== Kars1 – Lysine--tRNA ligase in Mus musculus (entries 1 to 248 of 497) ==

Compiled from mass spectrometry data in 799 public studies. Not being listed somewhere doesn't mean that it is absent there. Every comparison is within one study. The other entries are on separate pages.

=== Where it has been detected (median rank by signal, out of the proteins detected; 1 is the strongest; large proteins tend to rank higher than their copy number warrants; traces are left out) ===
  lung adenocarcinoma cells	no. 170 of 5500 (1 study)
  blood progenitor cells	no. 210 of 8300 (1 study)
  Ba/F3 cells	no. 170 of 4900 (3 studies, 150 to 280)
  activated splenocytes	no. 180 of 5000 (1 study)
  retinal progenitor cells	no. 180 of 4700 (1 study)
  spinal cord neural stem cells	no. 190 of 5400 (1 study)
  pancreatic cancer organoids	no. 200 of 5100 (1 study)
  CLU177 cells	no. 190 of 4100 (1 study)
  gastruloids	no. 210 of 5000 (1 study)
  lymph node T cells	no. 250 of 7000 (1 study)
  LM3 cells	no. 230 of 5800 (1 study)
  LLC cells	no. 240 of 5500 (1 study)
  B16-F10 cells	no. 280 of 7400 (1 study)
  spermatogonia	no. 250 of 5900 (2 studies, 120 to 390)
  fibroblasts	no. 270 of 6400 (2 studies, 220 to 310)
  MPC3 cells	no. 170 of 2500 (1 study)
  Hoxb8-FL cells	no. 180 of 2600 (1 study)
  B16 cells	no. 270 of 5600 (1 study)
  submandibular gland	no. 230 of 3900 (1 study)
  MutuDC cells	no. 300 of 6400 (1 study)
  lung fibroblasts	no. 330 of 7100 (1 study)
  head	no. 300 of 5800 (1 study)
  embryo head	no. 350 of 7400 (1 study)
  cytotoxic T cells	no. 350 of 6600 (5 studies, 310 to 360)
  mIMCD-3 cells	no. 310 of 5100 (2 studies, 260 to 360)
  spermatocytes	no. 370 of 7000 (1 study)
  E0771 cells	no. 350 of 6000 (1 study)
  lung tumor	no. 320 of 5000 (2 studies, 250 to 380)
  natural killer cells	no. 310 of 4600 (1 study)
  AML cells	no. 340 of 5600 (1 study)
  NCU10K cells	no. 280 of 3600 (1 study)
  induced regulatory T cells	no. 290 of 3800 (1 study)
  embryonic stem cells	no. 330 of 4900 (26 studies, middle half 210 to 480)
  lung tumor-derived cells	no. 200 of 1800 (1 study)
  pluripotent stem cells	no. 410 of 7000 (1 study)
  BV-2 cells	no. 380 of 6000 (5 studies, 320 to 590)
  T-cell blasts	no. 320 of 4100 (1 study)
  neuroblastoma tumor	no. 450 of 8200 (2 studies, 420 to 490)
  muscle satellite cells	no. 260 of 2700 (1 study)
  sublingual gland	no. 320 of 3900 (1 study)
  neocortex	no. 370 of 5100 (1 study)
  kidney medullary cells	no. 340 of 4200 (1 study)
  CD8+ T cells	no. 430 of 6500 (15 studies, middle half 260 to 460)
  T cells	no. 380 of 5100 (4 studies, 270 to 640)
  immortalized macrophages	no. 320 of 3400 (2 studies, 290 to 340)
  Neuro-2a cells	no. 400 of 5200 (4 studies, 170 to 530)
  CGR8 cells	no. 430 of 6000 (1 study)
  pancreas	no. 460 of 7000 (3 studies, 230 to 550)
  RIL-175 cells	no. 240 of 1900 (1 study)
  colon epithelial cells	no. 380 of 4700 (5 studies, 190 to 740)
  neural stem cells	no. 330 of 3600 (4 studies, 310 to 380)
  kidney abscess (Mus musculus with Staphylococcus aureus)	no. 260 of 2100 (1 study)
  small cell lung cancer cells	no. 430 of 5700 (1 study)
  preCFU-E bone marrow progenitors	no. 380 of 4400 (1 study)
  NIH-3T3 cells	no. 360 of 4100 (8 studies, middle half 330 to 440)
  Pfa1 cells	no. 370 of 4100 (1 study)
  hepatoma cells	no. 540 of 8600 (1 study)
  activated CD4+ T cells	no. 410 of 4600 (2 studies, 400 to 410)
  pericytes	no. 430 of 5000 (1 study)
  Th2 cells	no. 510 of 7200 (2 studies, 360 to 660)
  embryonic fibroblasts	no. 420 of 4800 (26 studies, middle half 310 to 530)
  tail tendon	no. 300 of 2300 (1 study)
  dorsal root ganglion	no. 540 of 7900 (3 studies, 480 to 740)
  activated T cells	no. 290 of 2300 (1 study)
  skin fibroblasts	no. 450 of 5400 (1 study)
  iKras PDAC cells	no. 440 of 5100 (1 study)
  spinal cord macrophages	no. 570 of 8400 (1 study)
  diaphragm	no. 490 of 6100 (1 study)
  forebrain excitatory neurons	no. 430 of 4700 (1 study)
  thymus	no. 550 of 7800 (3 studies, 340 to 740)
  activated B cells	no. 560 of 7800 (2 studies, 360 to 770)
  tenocytes	no. 510 of 6200 (1 study)
  MEF cells	no. 460 of 5100 (1 study)
  pancreatic islets	no. 480 of 5500 (7 studies, 240 to 1100)
  cortical thymic epithelial cells	no. 350 of 2900 (1 study)
  Th17 cells	no. 370 of 3100 (1 study)
  pancreatic epithelial cells	no. 490 of 5400 (1 study)
  spleen T cells	no. 390 of 3300 (1 study)
  liver sinusoidal endothelial cells	no. 550 of 6500 (1 study)
  colon (Mus musculus with Citrobacter rodentium)	no. 470 of 4700 (1 study)
  C2C12 cells	no. 550 of 6100 (2 studies, 510 to 590)
  preMegE bone marrow progenitors	no. 460 of 4200 (1 study)
  Hepa 1-6 cells	no. 630 of 7800 (1 study)
  neural progenitor cells	no. 340 of 2400 (3 studies, 340 to 450)
  intestinal organoids	no. 480 of 4600 (3 studies, 460 to 690)
  bone marrow monocytes	no. 460 of 4100 (1 study)
  bone marrow pro/pre-B cells	no. 470 of 4200 (1 study)
  CD4+ T cells	no. 570 of 6100 (9 studies, middle half 390 to 710)
  B cells	no. 500 of 4700 (2 studies, 320 to 690)
  embryonic cerebral cortex	no. 580 of 6200 (2 studies, 520 to 630)
  lens	no. 410 of 3100 (2 studies, 290 to 520)
  blastocyst	no. 480 of 4200 (5 studies, 410 to 570)
  cortical cultures (Mus musculus with Human alphaherpesvirus 1)	no. 480 of 4100 (1 study)
  mammary tumor cells	no. 390 of 2800 (2 studies, 320 to 460)
  spinal cord stem cell cultures	no. 520 of 4900 (1 study)
  spleen	no. 610 of 6600 (11 studies, middle half 470 to 810)
  round spermatids	no. 590 of 6100 (2 studies, 580 to 610)
  pre-B cells	no. 420 of 3000 (2 studies, 270 to 560)
  cortical neurons (Mus musculus with West Nile virus)	no. 530 of 4800 (1 study)
  peritoneal exudate cells	no. 530 of 4700 (1 study)
  peripheral nerve	no. 420 of 2900 (1 study)
  testis	no. 610 of 5900 (7 studies, 190 to 870)
  Paneth cells	no. 540 of 4600 (1 study)
  hematopoietic progenitor cells	no. 640 of 6600 (1 study)
  3T3-L1 adipocytes	no. 430 of 3000 (1 study)
  leukemia stem cells	no. 620 of 6100 (2 studies, 440 to 800)
  Paneth cells (Mus musculus with Salmonella enterica)	no. 540 of 4600 (1 study)
  RAW264.7 cells (Mus musculus with Streptococcus suis)	no. 430 of 2800 (1 study)
  peritoneal mast cells	no. 560 of 4700 (1 study)
  neural retina	no. 650 of 6200 (2 studies, 470 to 830)
  lung neutrophils	no. 530 of 4000 (2 studies, 500 to 550)
  bEnd.3 cells	no. 610 of 5300 (2 studies, 470 to 760)
  lineage-negative bone marrow cells	no. 530 of 4000 (1 study)
  abscess interface (Mus musculus with Staphylococcus aureus)	no. 400 of 2200 (1 study)
  Hoxb8 progenitor cells	no. 580 of 4800 (1 study)
  ileum	no. 530 of 3800 (2 studies, 360 to 690)
  AML12 cells	no. 640 of 5600 (2 studies, 590 to 700)
  C2C12 myoblasts	no. 360 of 1700 (1 study)
  hippocampal neurons	no. 740 of 7300 (2 studies, 720 to 760)
  distal colon	no. 670 of 6000 (1 study)
  osteoclasts	no. 510 of 3400 (1 study)
  naive CD8+ T cells	no. 600 of 4700 (2 studies, 450 to 760)
  bone marrow inflammatory monocytes	no. 720 of 6700 (1 study)
  small intestine	no. 690 of 6000 (2 studies, 570 to 800)
  naive CD4+ T cells	no. 520 of 3500 (4 studies, 410 to 870)
  spleen B cells	no. 680 of 5900 (2 studies, 660 to 710)
  intestine	no. 800 of 7600 (3 studies, 420 to 1600)
  fetal liver HSPCs	no. 570 of 3800 (1 study)
  cancer-associated fibroblasts	no. 700 of 5500 (1 study)
  bone marrow neutrophils	no. 570 of 3700 (4 studies, 540 to 860)
  morula	no. 460 of 2400 (4 studies, 100 to 570)
  BMA3.1A7 cells	no. 700 of 5500 (1 study)
  colonic mucus	no. 370 of 1500 (1 study)
  colon epithelium (Mus musculus with Citrobacter rodentium)	no. 760 of 6300 (1 study)
  LSK hematopoietic stem and progenitor cells	no. 380 of 1500 (1 study)
  cortical cultures	no. 500 of 2700 (2 studies, 460 to 550)
  ovary	no. 810 of 6900 (2 studies, 770 to 850)
  Pfa1 embryonic fibroblasts	no. 430 of 1900 (1 study)
  mini-oocytes	no. 770 of 6000 (1 study)
  GT1-7 cells	no. 600 of 3700 (1 study)
  proximal colon	no. 760 of 5900 (1 study)
  podocytes	no. 730 of 5500 (2 studies, 660 to 810)
  large intestine	no. 850 of 7300 (1 study)
  preosteoclasts	no. 740 of 5600 (1 study)
  colon enterocytes	no. 390 of 1500 (1 study)
  Y1 cells	no. 580 of 3400 (1 study)
  kidney cortex	no. 420 of 1800 (1 study)
  peritoneal macrophages	no. 830 of 6800 (1 study)
  lymph node fibroblastic reticular cells	no. 530 of 2800 (1 study)
  glomeruli	no. 1000 of 9700 (1 study)
  reprogrammed hepatocytes	no. 630 of 3800 (1 study)
  small intestine epithelium	no. 670 of 4200 (2 studies, 570 to 780)
  cortical projection neurons	no. 390 of 1400 (1 study)
  immortalized bone marrow-derived macrophages	no. 690 of 4400 (5 studies, 340 to 780)
  granulosa cells	no. 600 of 3200 (1 study)
  kidney glomerulus	no. 990 of 8800 (1 study)
  colon crypt stem cells	no. 430 of 1600 (1 study)
  glomerular endothelial cells	no. 680 of 4000 (1 study)
  primary myoblasts	no. 770 of 5000 (2 studies, 730 to 810)
  bone marrow	no. 560 of 2600 (5 studies, 490 to 850)
  inhibitory forebrain neurons	no. 670 of 3800 (1 study)
  stomach	no. 960 of 7700 (3 studies, 810 to 1000)
  paw skin	no. 930 of 6900 (2 studies, 880 to 980)
  lacrimal gland	no. 430 of 1500 (1 study)
  jejunum	no. 750 of 4500 (4 studies, 610 to 1100)
  colon absorptive progenitor cells	no. 460 of 1600 (1 study)
  muscle	no. 670 of 3500 (1 study)
  cultured microglia	no. 960 of 7000 (1 study)
  thoracic aorta	no. 1000 of 7900 (1 study)
  IMG microglial cells	no. 1000 of 7700 (2 studies, 900 to 1100)
  back skin	no. 700 of 3600 (1 study)
  liver endothelial cells	no. 750 of 4100 (1 study)
  cortical neurons	no. 840 of 5200 (8 studies, middle half 640 to 1100)
  cecum	no. 760 of 4200 (1 study)
  forearm bone	no. 940 of 6400 (1 study)
  sciatic nerve	no. 870 of 5500 (6 studies, 350 to 1600)
  heart left ventricle	no. 630 of 2900 (7 studies, 380 to 900)
  right ventricle	no. 820 of 4800 (2 studies, 600 to 1000)
  left ventricle	no. 820 of 4700 (4 studies, 540 to 1300)
  splenic CD4+ T cells	no. 490 of 1700 (1 study)
  colon	no. 700 of 3400 (11 studies, middle half 540 to 920)
  marginal zone B cells	no. 840 of 4900 (1 study)
  splenic marginal zone B cells	no. 840 of 4900 (1 study)
  γδT17 cells	no. 940 of 6100 (1 study)
  alveolar macrophages	no. 770 of 4000 (1 study)
  blood basophils	no. 750 of 3700 (1 study)
  mesangial cells	no. 730 of 3500 (1 study)
  RAW264.7 cells	no. 860 of 4900 (5 studies, 630 to 1200)
  calvaria	no. 830 of 4600 (1 study)
  epididymal white adipose tissue	no. 850 of 4600 (4 studies, 780 to 1800)
  cardiac endothelial cells	no. 580 of 2100 (1 study)
  gastric epithelial cells	no. 830 of 4400 (1 study)
  rectus femoris muscle	no. 660 of 2700 (1 study)
  lung	no. 960 of 5700 (18 studies, middle half 650 to 1100)
  femur	no. 1000 of 6200 (1 study)
  alveolar type 2 cells	no. 790 of 3700 (1 study)
  J774A.1 cells	no. 1000 of 5900 (1 study)
  pancreatic cancer cells	no. 1100 of 7100 (1 study)
  bone marrow-derived macrophages	no. 790 of 3500 (12 studies, middle half 750 to 1100)
  visceral adipose tissue	no. 1200 of 8700 (1 study)
  hepatocellular carcinoma tumor	no. 440 of 1100 (1 study)
  cardiomyocytes	no. 1000 of 5800 (2 studies, 480 to 1600)
  TtT/GF cells	no. 590 of 2000 (1 study)
  monocytic MDSCs	no. 580 of 1900 (1 study)
  cortico-hippocampal neurons	no. 840 of 3800 (1 study)
  pelvis	no. 1100 of 6100 (1 study)
  prostate	no. 770 of 3100 (2 studies, 670 to 870)
  dendritic cells	no. 330 of 560 (1 study)
  retina	no. 780 of 3100 (15 studies, middle half 690 to 1100)
  liver	no. 980 of 4800 (85 studies, middle half 770 to 1200)
  C2C12 myotubes	no. 870 of 3700 (4 studies, 510 to 1400)
  hippocampal CA pyramidal cell layer	no. 880 of 3800 (1 study)
  prefrontal cortex	no. 1000 of 5100 (3 studies, 720 to 1100)
  skin	no. 740 of 2600 (3 studies, 730 to 850)
  nucleus pulposus	no. 950 of 4300 (1 study)
  EpH4 cells	no. 620 of 1800 (1 study)
  forebrain	no. 1300 of 7600 (1 study)
  ventral tegmental area	no. 850 of 3200 (1 study)
  brain endothelial cells	no. 980 of 4300 (5 studies, 570 to 1300)
  calvarial osteoblasts	no. 1000 of 4800 (1 study)
  adipose tissue	no. 1200 of 6500 (1 study)
  cultured hippocampal neurons	no. 1000 of 4400 (1 study)
  blood myeloid cells	no. 1200 of 6000 (1 study)
  type II pneumocytes	no. 610 of 1600 (1 study)
  cortical astrocytes	no. 520 of 1200 (1 study)
  dorsal root ganglion macrophages	no. 660 of 1900 (1 study)
  kidney	no. 1100 of 5100 (24 studies, middle half 990 to 1400)
  8-cell embryo	no. 670 of 1900 (4 studies, 450 to 760)
  MIN6 cells	no. 1200 of 5600 (2 studies, 750 to 1600)
  superior mesenteric artery	no. 770 of 2400 (1 study)
  skeletal muscle	no. 920 of 3500 (14 studies, middle half 720 to 1100)
  brown adipose tissue	no. 1100 of 4500 (10 studies, middle half 940 to 1200)
  saliva	no. 840 of 2700 (1 study)
  forepaw	no. 950 of 3500 (1 study)
  colon secretory progenitor cells	no. 540 of 1100 (1 study)
  late 2-cell embryo	no. 1200 of 5200 (2 studies, 1100 to 1200)
  gonadal white adipocytes	no. 1400 of 7600 (1 study)
  hematopoietic stem cells	no. 650 of 1500 (3 studies, 260 to 930)
  skeletal muscle fibers	no. 680 of 1700 (2 studies, 600 to 750)
  microglia	no. 1200 of 5600 (10 studies, middle half 1000 to 1900)
  muscle stem cells	no. 1300 of 5900 (2 studies, 720 to 1900)
  heart	no. 1000 of 3700 (29 studies, middle half 900 to 1100)
  gonadal adipose tissue	no. 1400 of 6400 (1 study)
  primary neurons	no. 1700 of 9200 (1 study)
  aorta	no. 1100 of 4000 (4 studies, 650 to 1600)
  mast cells	no. 1400 of 6600 (1 study)
  astrocytes	no. 1500 of 6800 (2 studies, 840 to 2100)
  intestinal epithelial cells	no. 1500 of 7300 (1 study)